2-Oxovaleric acid

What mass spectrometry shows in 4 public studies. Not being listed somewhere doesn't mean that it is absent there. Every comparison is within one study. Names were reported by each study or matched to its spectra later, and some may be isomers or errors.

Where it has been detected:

- blood plasma (Homo sapiens)	1 study
- pancreas (Homo sapiens)	1 study
- brain (Mus musculus)	1 study
- heart (Mus musculus)	1 study
- liver (Mus musculus)	1 study
- pancreas (Mus musculus)	1 study
- blood plasma (Mus musculus)	1 study

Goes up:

- spent medium from axenic Phaeodactylum tricornutum cultures | 12 days vs 0 days after inoculation | 390x (n=4)
- whole third instar Duponchelia fovealis caterpillars | surviving Bov 3-inoculated vs control caterpillars | quantified only in Bov3 survivors (n=5)
- liver of male C57BL/6NCrl mice | 24-month-old vs 3-month-old | 1.6x (n=7)